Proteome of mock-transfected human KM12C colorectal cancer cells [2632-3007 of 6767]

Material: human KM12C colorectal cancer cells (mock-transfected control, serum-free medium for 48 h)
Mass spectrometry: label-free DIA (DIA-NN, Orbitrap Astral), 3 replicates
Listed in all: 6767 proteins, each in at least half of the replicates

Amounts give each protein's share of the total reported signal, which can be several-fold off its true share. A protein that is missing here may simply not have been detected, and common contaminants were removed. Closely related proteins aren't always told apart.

| rank | gene name | accession | amount (ppm) | found in |
| --- | --- | --- | --- | --- |
| 2632 | PARD6B | Q9BYG5 | 45 | 3/3 |
| 2633 | CCDC43 | Q96MW1 | 45 | 3/3 |
| 2634 | SLC35C1 | Q96A29 | 45 | 3/3 |
| 2635 | GOLIM4 | O00461 | 45 | 3/3 |
| 2636 | CCDC134 | Q9H6E4 | 45 | 3/3 |
| 2637 | YIF1A | O95070 | 45 | 3/3 |
| 2638 | GLA | P06280 | 45 | 3/3 |
| 2639 | ZNF593 | O00488 | 45 | 3/3 |
| 2640 | TRAM1 | Q15629 | 45 | 3/3 |
| 2641 | TRAPPC4 | Q9Y296 | 45 | 3/3 |
| 2642 | DIS3L2 | Q8IYB7 | 45 | 3/3 |
| 2643 | ABHD12 | Q8N2K0 | 45 | 3/3 |
| 2644 | DPCD | Q9BVM2 | 45 | 3/3 |
| 2645 | CCNB1 | P14635 | 45 | 3/3 |
| 2646 | TGOLN2 | O43493 | 45 | 3/3 |
| 2647 | TUBGCP2 | Q9BSJ2 | 45 | 3/3 |
| 2648 | AP2A2 | O94973 | 45 | 3/3 |
| 2649 | OGFOD1 | Q8N543 | 45 | 3/3 |
| 2650 | SLC37A4 | O43826 | 44 | 3/3 |
| 2651 | PINX1 | Q96BK5 | 44 | 3/3 |
| 2652 | AGK | Q53H12 | 44 | 3/3 |
| 2653 | PTK2 | Q05397 | 44 | 3/3 |
| 2654 | EXOC8 | Q8IYI6 | 44 | 3/3 |
| 2655 | PSMD10 | O75832 | 44 | 3/3 |
| 2656 | MAPKAPK2 | P49137 | 44 | 3/3 |
| 2657 | NMRAL1 | Q9HBL8 | 44 | 3/3 |
| 2658 | APPL2 | Q8NEU8 | 44 | 3/3 |
| 2659 | HS2ST1 | Q7LGA3 | 44 | 3/3 |
| 2660 | CNOT9 | Q92600 | 44 | 3/3 |
| 2661 | PNPLA8 | Q9NP80 | 44 | 3/3 |
| 2662 | SRA1 | Q9HD15 | 44 | 3/3 |
| 2663 | RBM19 | Q9Y4C8 | 44 | 3/3 |
| 2664 | FAM133B | Q5BKY9 | 44 | 3/3 |
| 2665 | STX8 | Q9UNK0 | 44 | 3/3 |
| 2666 | EXOC1 | Q9NV70 | 44 | 3/3 |
| 2667 | YEATS4 | O95619 | 44 | 3/3 |
| 2668 | ZFPL1 | O95159 | 44 | 3/3 |
| 2669 | SEC63 | Q9UGP8 | 44 | 3/3 |
| 2670 | INTS13 | Q9NVM9 | 44 | 3/3 |
| 2671 | SH3PXD2B | A1X283 | 44 | 3/3 |
| 2672 | OGT | O15294 | 44 | 3/3 |
| 2673 | TMEM9B | Q9NQ34 | 44 | 3/3 |
| 2674 | NECAP2 | Q9NVZ3 | 44 | 3/3 |
| 2675 | NUDT3 | O95989 | 44 | 3/3 |
| 2676 | PNPLA6 | Q8IY17 | 44 | 3/3 |
| 2677 | UBAC2 | Q8NBM4 | 44 | 3/3 |
| 2678 | GGA1 | Q9UJY5 | 44 | 3/3 |
| 2679 | PIR | O00625 | 44 | 3/3 |
| 2680 | AAGAB | Q6PD74 | 44 | 3/3 |
| 2681 | TNIK | Q9UKE5 | 44 | 3/3 |
| 2682 | STX7 | O15400 | 44 | 3/3 |
| 2683 | RFC1 | P35251 | 44 | 3/3 |
| 2684 | SLBP | Q14493 | 44 | 3/3 |
| 2685 | DUSP3 | P51452 | 44 | 3/3 |
| 2686 | TRMT1 | Q9NXH9 | 44 | 3/3 |
| 2687 | TM9SF1 | O15321 | 44 | 3/3 |
| 2688 | ZC3HAV1 | Q7Z2W4 | 44 | 3/3 |
| 2689 | RSRC2 | Q7L4I2 | 44 | 3/3 |
| 2690 | BABAM1 | Q9NWV8 | 44 | 3/3 |
| 2691 | TMEM135 | Q86UB9 | 44 | 3/3 |
| 2692 | PPWD1 | Q96BP3 | 43 | 3/3 |
| 2693 | PLK1 | P53350 | 43 | 3/3 |
| 2694 | SAFB2 | Q14151 | 43 | 3/3 |
| 2695 | MRPL35 | Q9NZE8 | 43 | 3/3 |
| 2696 | SDF2 | Q99470 | 43 | 3/3 |
| 2697 | TRAPPC2L | Q9UL33 | 43 | 3/3 |
| 2698 | MIA3 | Q5JRA6 | 43 | 3/3 |
| 2699 | MRPS14 | O60783 | 43 | 3/3 |
| 2700 | CDV3 | Q9UKY7 | 43 | 3/3 |
| 2701 | FTH1 | P02794 | 43 | 3/3 |
| 2702 | AUH | Q13825 | 43 | 3/3 |
| 2703 | MRPS9 | P82933 | 43 | 3/3 |
| 2704 | GRB10 | Q13322 | 43 | 3/3 |
| 2705 | RNF20 | Q5VTR2 | 43 | 3/3 |
| 2706 | ATP6V1D | Q9Y5K8 | 43 | 3/3 |
| 2707 | TLE3 | Q04726 | 43 | 3/3 |
| 2708 | HEATR1 | Q9H583 | 43 | 3/3 |
| 2709 | CASP7 | P55210 | 43 | 3/3 |
| 2710 | MEAF6 | Q9HAF1 | 43 | 3/3 |
| 2711 | TMUB1 | Q9BVT8 | 43 | 3/3 |
| 2712 | CERT1 | Q9Y5P4 | 43 | 3/3 |
| 2713 | PPFIA1 | Q13136 | 43 | 3/3 |
| 2714 | TTN | Q8WZ42 | 43 | 3/3 |
| 2715 | DNAAF10 | Q96MX6 | 43 | 3/3 |
| 2716 | NCBP2AS2 | Q69YL0 | 43 | 3/3 |
| 2717 | EI24 | O14681 | 43 | 3/3 |
| 2718 | TRIM26 | Q12899 | 43 | 3/3 |
| 2719 | CRTAP | O75718 | 43 | 3/3 |
| 2720 | WRNIP1 | Q96S55 | 43 | 3/3 |
| 2721 | PLEKHA5 | Q9HAU0 | 43 | 3/3 |
| 2722 | REG4 | Q9BYZ8 | 43 | 3/3 |
| 2723 | MYO1G | B0I1T2 | 43 | 3/3 |
| 2724 | AHR | P35869 | 43 | 3/3 |
| 2725 | LYRM7 | Q5U5X0 | 43 | 3/3 |
| 2726 | PLCG1 | P19174 | 43 | 3/3 |
| 2727 | TRMT1L | Q7Z2T5 | 42 | 3/3 |
| 2728 | MRPL39 | Q9NYK5 | 42 | 3/3 |
| 2729 | CALB2 | P22676 | 42 | 3/3 |
| 2730 | PRNP | P04156 | 42 | 3/3 |
| 2731 | CNPY3 | Q9BT09 | 42 | 3/3 |
| 2732 | EMC1 | Q8N766 | 42 | 3/3 |
| 2733 | RAB6D/RAB6C | Q53S08 | 42 | 3/3 |
| 2734 | ARFGAP2 | Q8N6H7 | 42 | 3/3 |
| 2735 | TPD52L1 | Q16890 | 42 | 3/3 |
| 2736 | XPOT | O43592 | 42 | 3/3 |
| 2737 | UAP1L1 | Q3KQV9 | 42 | 3/3 |
| 2738 | HAX1 | O00165 | 42 | 3/3 |
| 2739 | SMARCAL1 | Q9NZC9 | 42 | 3/3 |
| 2740 | PRKCI | P41743 | 42 | 3/3 |
| 2741 | USP24 | Q9UPU5 | 42 | 3/3 |
| 2742 | STAG2 | Q8N3U4 | 42 | 3/3 |
| 2743 | MICAL2 | O94851 | 42 | 3/3 |
| 2744 | COMTD1 | Q86VU5 | 42 | 3/3 |
| 2745 | PARN | O95453 | 42 | 3/3 |
| 2746 | ELP3 | Q9H9T3 | 42 | 3/3 |
| 2747 | ASCC2 | Q9H1I8 | 42 | 3/3 |
| 2748 | ACYP1 | P07311 | 42 | 3/3 |
| 2749 | TOR1AIP2 | Q8NFQ8 | 42 | 3/3 |
| 2750 | MYCBP2 | O75592 | 42 | 3/3 |
| 2751 | CTSZ | Q9UBR2 | 42 | 3/3 |
| 2752 | EXOSC4 | Q9NPD3 | 42 | 3/3 |
| 2753 | ATXN10 | Q9UBB4 | 42 | 3/3 |
| 2754 | GOLGA5 | Q8TBA6 | 42 | 3/3 |
| 2755 | CNOT8 | Q9UFF9 | 42 | 3/3 |
| 2756 | RBM34 | P42696 | 42 | 3/3 |
| 2757 | GEMIN2 | O14893 | 42 | 3/3 |
| 2758 | C9orf78 | Q9NZ63 | 42 | 3/3 |
| 2759 | GNE | Q9Y223 | 42 | 3/3 |
| 2760 | COX7A2L | O14548 | 42 | 3/3 |
| 2761 | NELFCD | Q8IXH7 | 42 | 3/3 |
| 2762 | NEU1 | Q99519 | 42 | 3/3 |
| 2763 | EML3 | Q32P44 | 42 | 3/3 |
| 2764 | NIPBL | Q6KC79 | 42 | 3/3 |
| 2765 | SMARCE1 | Q969G3 | 42 | 3/3 |
| 2766 | C11orf68 | Q9H3H3 | 42 | 3/3 |
| 2767 | NUDCD3 | Q8IVD9 | 42 | 3/3 |
| 2768 | ARFGAP1 | Q8N6T3 | 42 | 3/3 |
| 2769 | SHTN1 | A0MZ66 | 42 | 3/3 |
| 2770 | COG7 | P83436 | 42 | 3/3 |
| 2771 | DRAP1 | Q14919 | 42 | 3/3 |
| 2772 | CRYBG1 | Q9Y4K1 | 42 | 3/3 |
| 2773 | ERG28 | Q9UKR5 | 42 | 3/3 |
| 2774 | RBBP9 | O75884 | 41 | 3/3 |
| 2775 | NCEH1 | Q6PIU2 | 41 | 3/3 |
| 2776 | WDR70 | Q9NW82 | 41 | 3/3 |
| 2777 | MICU1 | Q9BPX6 | 41 | 3/3 |
| 2778 | GEMIN4 | P57678 | 41 | 3/3 |
| 2779 | QSOX2 | Q6ZRP7 | 41 | 3/3 |
| 2780 | MPG | P29372 | 41 | 3/3 |
| 2781 | SEL1L | Q9UBV2 | 41 | 3/3 |
| 2782 | RP2 | O75695 | 41 | 3/3 |
| 2783 | MRPL53 | Q96EL3 | 41 | 3/3 |
| 2784 | PICALM | Q13492 | 41 | 3/3 |
| 2785 | TACO1 | Q9BSH4 | 41 | 3/3 |
| 2786 | RRAGA | Q7L523 | 41 | 3/3 |
| 2787 | RPL37 | P61927 | 41 | 3/3 |
| 2788 | GTF2F1 | P35269 | 41 | 3/3 |
| 2789 | WDR44 | Q5JSH3 | 41 | 3/3 |
| 2790 | SNX9 | Q9Y5X1 | 41 | 3/3 |
| 2791 | TOMM20 | Q15388 | 41 | 3/3 |
| 2792 | CDKN2AIP | Q9NXV6 | 41 | 3/3 |
| 2793 | HDDC2 | Q7Z4H3 | 41 | 3/3 |
| 2794 | RACGAP1 | Q9H0H5 | 41 | 3/3 |
| 2795 | ACAD10 | Q6JQN1 | 41 | 3/3 |
| 2796 | HEBP1 | Q9NRV9 | 41 | 3/3 |
| 2797 | NMD3 | Q96D46 | 41 | 3/3 |
| 2798 | NUP35 | Q8NFH5 | 41 | 3/3 |
| 2799 | NAXD | Q8IW45 | 41 | 3/3 |
| 2800 | MAN1A2 | O60476 | 41 | 3/3 |
| 2801 | CGN | Q9P2M7 | 41 | 3/3 |
| 2802 | PDE8B | O95263 | 41 | 3/3 |
| 2803 | TATDN1 | Q6P1N9 | 41 | 3/3 |
| 2804 | ACADS | P16219 | 41 | 3/3 |
| 2805 | ZNF525 | Q8N782 | 41 | 3/3 |
| 2806 | VAMP3 | Q15836 | 41 | 3/3 |
| 2807 | RNF2 | Q99496 | 41 | 3/3 |
| 2808 | ACACA | Q13085 | 41 | 3/3 |
| 2809 | FRMD8 | Q9BZ67 | 41 | 3/3 |
| 2810 | UHRF1 | Q96T88 | 41 | 3/3 |
| 2811 | SMC2 | O95347 | 41 | 3/3 |
| 2812 | GPX1 | P07203 | 40 | 3/3 |
| 2813 | HMGCS2 | P54868 | 40 | 3/3 |
| 2814 | AGO2 | Q9UKV8 | 40 | 3/3 |
| 2815 | ANAPC7 | Q9UJX3 | 40 | 3/3 |
| 2816 | ERAP1 | Q9NZ08 | 40 | 3/3 |
| 2817 | CCDC180 | Q9P1Z9 | 40 | 2/3 |
| 2818 | NLE1 | Q9NVX2 | 40 | 3/3 |
| 2819 | PAPOLA | P51003 | 40 | 3/3 |
| 2820 | CCDC127 | Q96BQ5 | 40 | 3/3 |
| 2821 | DIPK2A | Q8NDZ4 | 40 | 3/3 |
| 2822 | PCTP | Q9UKL6 | 40 | 3/3 |
| 2823 | UBE4A | Q14139 | 40 | 3/3 |
| 2824 | RCL1 | Q9Y2P8 | 40 | 3/3 |
| 2825 | LEMD3 | Q9Y2U8 | 40 | 3/3 |
| 2826 | NUCB2 | P80303 | 40 | 3/3 |
| 2827 | MOB2 | Q70IA6 | 40 | 3/3 |
| 2828 | AAMP | Q13685 | 40 | 3/3 |
| 2829 | NUDT16 | Q96DE0 | 40 | 3/3 |
| 2830 | RRP8 | O43159 | 40 | 3/3 |
| 2831 | C8orf82 | Q6P1X6 | 40 | 3/3 |
| 2832 | NCAPD3 | P42695 | 40 | 3/3 |
| 2833 | CEMIP2 | Q9UHN6 | 40 | 3/3 |
| 2834 | ANXA13 | P27216 | 40 | 3/3 |
| 2835 | RTN4IP1 | Q8WWV3 | 40 | 3/3 |
| 2836 | HEXIM1 | O94992 | 40 | 3/3 |
| 2837 | KIF22 | Q14807 | 40 | 3/3 |
| 2838 | NDUFS5 | O43920 | 40 | 3/3 |
| 2839 | ATP6V0A2 | Q9Y487 | 40 | 3/3 |
| 2840 | C5orf22 | Q49AR2 | 40 | 3/3 |
| 2841 | COX15 | Q7KZN9 | 40 | 3/3 |
| 2842 | NDUFA7 | O95182 | 40 | 3/3 |
| 2843 | AGPAT5 | Q9NUQ2 | 40 | 3/3 |
| 2844 | CD2BP2 | O95400 | 40 | 3/3 |
| 2845 | MFSD10 | Q14728 | 40 | 3/3 |
| 2846 | CHMP7 | Q8WUX9 | 40 | 3/3 |
| 2847 | STXBP6 | Q8NFX7 | 40 | 3/3 |
| 2848 | PTPRF | P10586 | 39 | 3/3 |
| 2849 | ATP6AP2 | O75787 | 39 | 3/3 |
| 2850 | LPP | Q93052 | 39 | 3/3 |
| 2851 | PIK3R1 | P27986 | 39 | 3/3 |
| 2852 | FSAF1 | Q8NDD1 | 39 | 3/3 |
| 2853 | STOM | P27105 | 39 | 3/3 |
| 2854 | TRMT5 | Q32P41 | 39 | 3/3 |
| 2855 | FKBP15 | Q5T1M5 | 39 | 3/3 |
| 2856 | SGTA | O43765 | 39 | 3/3 |
| 2857 | SLC12A7 | Q9Y666 | 39 | 3/3 |
| 2858 | GFM2 | Q969S9 | 39 | 3/3 |
| 2859 | ITCH | Q96J02 | 39 | 3/3 |
| 2860 | SEH1L | Q96EE3 | 39 | 3/3 |
| 2861 | AKAP1 | Q92667 | 39 | 3/3 |
| 2862 | TBC1D9B | Q66K14 | 39 | 3/3 |
| 2863 | FAF1 | Q9UNN5 | 39 | 3/3 |
| 2864 | NTRK1 | P04629 | 39 | 3/3 |
| 2865 | UCKL1 | Q9NWZ5 | 39 | 3/3 |
| 2866 | DENND2D | Q9H6A0 | 39 | 3/3 |
| 2867 | IFIT5 | Q13325 | 39 | 3/3 |
| 2868 | IVNS1ABP | Q9Y6Y0 | 39 | 3/3 |
| 2869 | NHSL3 | Q9P206 | 39 | 3/3 |
| 2870 | MTOR | P42345 | 39 | 3/3 |
| 2871 | SMARCB1 | Q12824 | 39 | 3/3 |
| 2872 | POP4 | O95707 | 39 | 3/3 |
| 2873 | CSRP3 | P50461 | 39 | 3/3 |
| 2874 | OPLAH | O14841 | 39 | 3/3 |
| 2875 | SSH3 | Q8TE77 | 39 | 3/3 |
| 2876 | HDAC6 | Q9UBN7 | 39 | 3/3 |
| 2877 | TMEM245 | Q9H330 | 39 | 3/3 |
| 2878 | QTRT2 | Q9H974 | 39 | 3/3 |
| 2879 | DOCK6 | Q96HP0 | 39 | 3/3 |
| 2880 | THG1L | Q9NWX6 | 39 | 3/3 |
| 2881 | TRMT2A | Q8IZ69 | 39 | 3/3 |
| 2882 | DNASE2 | O00115 | 39 | 3/3 |
| 2883 | ABCC4 | O15439 | 39 | 3/3 |
| 2884 | ATP8B1 | O43520 | 39 | 3/3 |
| 2885 | TM7SF3 | Q9NS93 | 39 | 3/3 |
| 2886 | RELCH | Q9P260 | 39 | 3/3 |
| 2887 | C3 | P01024 | 39 | 3/3 |
| 2888 | RABGAP1 | Q9Y3P9 | 39 | 3/3 |
| 2889 | TMEM160 | Q9NX00 | 39 | 3/3 |
| 2890 | PCNP | Q8WW12 | 39 | 3/3 |
| 2891 | GRN | P28799 | 39 | 3/3 |
| 2892 | MRRF | Q96E11 | 39 | 3/3 |
| 2893 | PRP4K | Q13523 | 39 | 3/3 |
| 2894 | BCS1L | Q9Y276 | 39 | 3/3 |
| 2895 | ATG5 | Q9H1Y0 | 39 | 3/3 |
| 2896 | COX6B1 | P14854 | 39 | 3/3 |
| 2897 | TRIM33 | Q9UPN9 | 39 | 3/3 |
| 2898 | SNX27 | Q96L92 | 39 | 3/3 |
| 2899 | CHD1L | Q86WJ1 | 39 | 3/3 |
| 2900 | ERI1 | Q8IV48 | 39 | 3/3 |
| 2901 | TMEM70 | Q9BUB7 | 39 | 3/3 |
| 2902 | SCAF11 | Q99590 | 39 | 3/3 |
| 2903 | MRPS30 | Q9NP92 | 39 | 3/3 |
| 2904 | PDP1 | Q9P0J1 | 39 | 3/3 |
| 2905 | ZNG1A | Q9BRT8 | 38 | 3/3 |
| 2906 | NADK2 | Q4G0N4 | 38 | 3/3 |
| 2907 | NDUFAF7 | Q7L592 | 38 | 3/3 |
| 2908 | CGNL1 | Q0VF96 | 38 | 3/3 |
| 2909 | WDHD1 | O75717 | 38 | 3/3 |
| 2910 | SMARCA2 | P51531 | 38 | 3/3 |
| 2911 | PXMP2 | Q9NR77 | 38 | 3/3 |
| 2912 | ADGRE5 | P48960 | 38 | 3/3 |
| 2913 | EML1 | O00423 | 38 | 3/3 |
| 2914 | MCAT | Q8IVS2 | 38 | 3/3 |
| 2915 | MCRS1 | Q96EZ8 | 38 | 3/3 |
| 2916 | ALDH1L2 | Q3SY69 | 38 | 3/3 |
| 2917 | CRNKL1 | Q9BZJ0 | 38 | 3/3 |
| 2918 | GRIPAP1 | Q4V328 | 38 | 3/3 |
| 2919 | GOLGA4 | Q13439 | 38 | 3/3 |
| 2920 | UBE3C | Q15386 | 38 | 3/3 |
| 2921 | SRBD1 | Q8N5C6 | 38 | 3/3 |
| 2922 | DOCK7 | Q96N67 | 38 | 3/3 |
| 2923 | DLGAP4 | Q9Y2H0 | 38 | 3/3 |
| 2924 | URB1 | O60287 | 38 | 3/3 |
| 2925 | WARS2 | Q9UGM6 | 38 | 3/3 |
| 2926 | SCYL1 | Q96KG9 | 38 | 3/3 |
| 2927 | ZNF326 | Q5BKZ1 | 38 | 3/3 |
| 2928 | INTS3 | Q68E01 | 38 | 3/3 |
| 2929 | UTRN | P46939 | 38 | 3/3 |
| 2930 | RHOT1 | Q8IXI2 | 38 | 3/3 |
| 2931 | IMP3 | Q9NV31 | 38 | 3/3 |
| 2932 | ABRAXAS2 | Q15018 | 38 | 3/3 |
| 2933 | POLA2 | Q14181 | 38 | 3/3 |
| 2934 | XRCC4 | Q13426 | 38 | 3/3 |
| 2935 | TUBB2A | Q13885 | 38 | 3/3 |
| 2936 | NDUFS8 | O00217 | 38 | 3/3 |
| 2937 | TAF7 | Q15545 | 38 | 3/3 |
| 2938 | STARD10 | Q9Y365 | 38 | 3/3 |
| 2939 | NOL8 | Q76FK4 | 38 | 3/3 |
| 2940 | GTPBP8 | Q8N3Z3 | 38 | 3/3 |
| 2941 | PRPF38A | Q8NAV1 | 38 | 3/3 |
| 2942 | PRKCA | P17252 | 38 | 3/3 |
| 2943 | USP15 | Q9Y4E8 | 38 | 3/3 |
| 2944 | KIAA1143 | Q96AT1 | 38 | 3/3 |
| 2945 | LYRM4 | Q9HD34 | 38 | 3/3 |
| 2946 | C1GALT1 | Q9NS00 | 38 | 3/3 |
| 2947 | CDCP1 | Q9H5V8 | 38 | 3/3 |
| 2948 | APLP2 | Q06481 | 38 | 3/3 |
| 2949 | HLCS | P50747 | 37 | 3/3 |
| 2950 | XPO4 | Q9C0E2 | 37 | 3/3 |
| 2951 | NOL9 | Q5SY16 | 37 | 3/3 |
| 2952 | MAP3K20 | Q9NYL2 | 37 | 3/3 |
| 2953 | TRIM32 | Q13049 | 37 | 3/3 |
| 2954 | ANO1 | Q5XXA6 | 37 | 3/3 |
| 2955 | COG1 | Q8WTW3 | 37 | 3/3 |
| 2956 | TANC2 | Q9HCD6 | 37 | 3/3 |
| 2957 | SDR39U1 | Q9NRG7 | 37 | 3/3 |
| 2958 | YIPF3 | Q9GZM5 | 37 | 3/3 |
| 2959 | ESRP2 | Q9H6T0 | 37 | 3/3 |
| 2960 | NEDD4L | Q96PU5 | 37 | 3/3 |
| 2961 | POLR3B | Q9NW08 | 37 | 3/3 |
| 2962 | FAM91A1 | Q658Y4 | 37 | 3/3 |
| 2963 | GIT2 | Q14161 | 37 | 3/3 |
| 2964 | VPS36 | Q86VN1 | 37 | 3/3 |
| 2965 | SHPK | Q9UHJ6 | 37 | 3/3 |
| 2966 | TELO2 | Q9Y4R8 | 37 | 3/3 |
| 2967 | PLEKHF2 | Q9H8W4 | 37 | 3/3 |
| 2968 | FUT8 | Q9BYC5 | 37 | 3/3 |
| 2969 | STRN3 | Q13033 | 37 | 3/3 |
| 2970 | MED18 | Q9BUE0 | 37 | 3/3 |
| 2971 | ZMIZ2 | Q8NF64 | 37 | 3/3 |
| 2972 | GNPNAT1 | Q96EK6 | 37 | 3/3 |
| 2973 | AVL9 | Q8NBF6 | 37 | 3/3 |
| 2974 | ZNF316 | A6NFI3 | 37 | 3/3 |
| 2975 | TP53I3 | Q53FA7 | 37 | 3/3 |
| 2976 | ANKFY1 | Q9P2R3 | 37 | 3/3 |
| 2977 | EFNB1 | P98172 | 37 | 3/3 |
| 2978 | PTPRJ | Q12913 | 37 | 3/3 |
| 2979 | GULP1 | Q9UBP9 | 37 | 3/3 |
| 2980 | PAF1 | Q8N7H5 | 37 | 3/3 |
| 2981 | IFT25 | Q9Y547 | 37 | 3/3 |
| 2982 | CAV1 | Q03135 | 37 | 3/3 |
| 2983 | CALM1/CALM2/CALM3 | P0DP23 | 37 | 3/3 |
| 2984 | RTF2 | Q9BY42 | 37 | 3/3 |
| 2985 | CYB5B | O43169 | 37 | 3/3 |
| 2986 | RRP15 | Q9Y3B9 | 37 | 3/3 |
| 2987 | PDK1 | Q15118 | 37 | 3/3 |
| 2988 | NDUFA2 | O43678 | 37 | 3/3 |
| 2989 | USP16 | Q9Y5T5 | 37 | 3/3 |
| 2990 | MAPKAPK3 | Q16644 | 37 | 3/3 |
| 2991 | HPDL | Q96IR7 | 36 | 3/3 |
| 2992 | UTP25 | Q68CQ4 | 36 | 3/3 |
| 2993 | NDUFB11 | Q9NX14 | 36 | 3/3 |
| 2994 | PAWR | Q96IZ0 | 36 | 3/3 |
| 2995 | ZCCHC8 | Q6NZY4 | 36 | 3/3 |
| 2996 | PPIL2 | Q13356 | 36 | 3/3 |
| 2997 | DDX51 | Q8N8A6 | 36 | 3/3 |
| 2998 | LSM8 | O95777 | 36 | 3/3 |
| 2999 | RARRES1 | P49788 | 36 | 3/3 |
| 3000 | PDXP | Q96GD0 | 36 | 3/3 |
| 3001 | HIF1AN | Q9NWT6 | 36 | 3/3 |
| 3002 | CA8 | P35219 | 36 | 3/3 |
| 3003 | GMFB | P60983 | 36 | 3/3 |
| 3004 | TRIM2 | Q9C040 | 36 | 3/3 |
| 3005 | SETD3 | Q86TU7 | 36 | 3/3 |
| 3006 | LDB1 | Q86U70 | 36 | 3/3 |
| 3007 | PARVA | Q9NVD7 | 36 | 3/3 |